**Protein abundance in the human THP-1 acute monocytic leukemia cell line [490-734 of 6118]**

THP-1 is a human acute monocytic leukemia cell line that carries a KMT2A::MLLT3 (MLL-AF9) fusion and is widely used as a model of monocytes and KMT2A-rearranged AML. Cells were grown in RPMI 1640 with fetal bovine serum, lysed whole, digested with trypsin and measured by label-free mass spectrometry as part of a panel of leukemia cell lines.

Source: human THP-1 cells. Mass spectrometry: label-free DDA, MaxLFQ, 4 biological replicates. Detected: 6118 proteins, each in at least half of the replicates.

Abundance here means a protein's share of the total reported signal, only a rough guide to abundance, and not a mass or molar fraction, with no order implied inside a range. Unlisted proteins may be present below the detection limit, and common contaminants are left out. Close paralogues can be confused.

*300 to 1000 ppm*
* ACADM
* ACADVL
* ACIN1
* AGPS
* AHSA1
* ANXA11
* AP1B1
* ARL8B
* ARPC3
* ATAD3A
* ATP2A2
* ATP5F1C
* ATP5PO
* B4DLN1 (Mitochondrial dicarboxylate carrier)
* BANF1
* BCLAF1
* BUB3
* BZW1
* CA2
* CAPRIN1
* CCAR2
* CDC37
* CKB
* CLTA
* CNOT1
* CNPY2
* CNPY3
* CORO7
* COX5A
* CRIP1
* CTSD
* DDX1
* DDX18
* DLD
* DNAJC7
* DNM2
* DOCK2
* DOCK8
* DTYMK
* ECHS1
* EIF2S1
* EIF2S2
* EIF3D
* EIF3E
* EIF3F
* EIF3G
* EIF3I
* EIF3J
* EIF4G2
* EIF4H
* EIF5
* ELAVL1
* EPB41L2
* ERH
* ERP44
* ESYT2
* FARSB
* FERMT3
* G3BP1
* G6PD
* GARS1
* GLOD4
* GPD2
* GRN
* GSPT1
* GSTO1
* H2BC21/H2BC11/H2BC3/…
* H3-3A
* H3-7
* HDAC1
* HINT1
* HNRNPUL1
* HSD17B4
* HUWE1
* IPO7
* IRF2BP2
* ITGB1
* KPNA2
* KTN1
* LAMP1
* LRRFIP1
* MAN2B1
* MAP4
* MARS1
* MDN1
* MNDA
* MSH6
* MTPN
* MTREX
* MYBBP1A
* MYO1F
* NAA15
* NACA
* NCAPD2
* NOLC1
* NOMO2/NOMO3
* NPEPPS
* NUCB2
* NUP205
* NUP93
* P3H1
* P4HA1
* PDS5B
* PFAS
* PFKP
* PNN
* PPA2
* PREP
* PRKCD
* PRPF6
* PRRC2C
* PRTN3
* PSAP
* PSMA6
* PSMA7
* PSMC1
* PSMC2
* PSMC3
* PSMC5
* PSMC6
* PSMD13
* PSMD3
* PSMD7
* PSPC1
* RAB11A
* RAB1A
* RANGAP1
* RBBP7
* RBM14
* RBM8A
* RNASET2
* RNPEP
* RPL13A
* RPL14
* RPL21
* RPL22
* RPL27
* RPL28
* RPL29
* RPL30
* RPL31
* RPL32
* RPL9
* RPS15
* RPS21
* RPS26/RPS26P11
* RSL1D1
* RTCB
* SAE1
* SCP2
* SEC23B
* SEC31A
* SERPINB1
* SERPINH1
* SF3A3
* SLC25A1
* SLC25A3
* SMC2
* SNRPD2
* SNX3
* SRP68
* SRP72
* SRSF2
* SSRP1
* STT3A
* SUB1
* SUMO2
* TARS1
* TBCA
* TECR
* TFRC
* TMPO
* TRIM25
* TTLL12
* TUBB8/TUBB8B
* U2AF1
* UBE2I
* UBE2L3
* UBE2N
* UBR4
* UPF1
* UQCRC1
* USP5
* VAMP8
* VAPA
* VASP
* VPS35
* WARS1
* XPO5
* YWHAH

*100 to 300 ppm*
* ACAD9
* ADH5
* ADSL
* AKR1B1
* ALDH18A1
* ALDH2
* ARCN1
* ARHGAP1
* ARHGAP45
* ARHGEF1
* ASS1
* ATP6V1A
* BAZ1B
* BTF3
* CDK1
* COX5B
* CSTB
* DHX30
* EDC4
* EIF1
* EIF2A
* EIF3K
* ESD
* FDPS
* FLII
* GSTM3
* HADH
* HEXA
* HNRNPH3
* HNRNPUL2
* HSP90AB2P
* IDH3A
* IGF2BP2
* LRPAP1
* MT-CO2
* MTA2
* NARS1
* NME1
* NUTF2
* OGDH
* PDS5A
* PSIP1
* PSMB1
* PSMD6
* RPLP1
* SKP1
* SMCHD1
* SNRNP70
* SSR4
* TCOF1
* UBTF
* UHRF1
* UNC13D
* VDAC3
* VRK1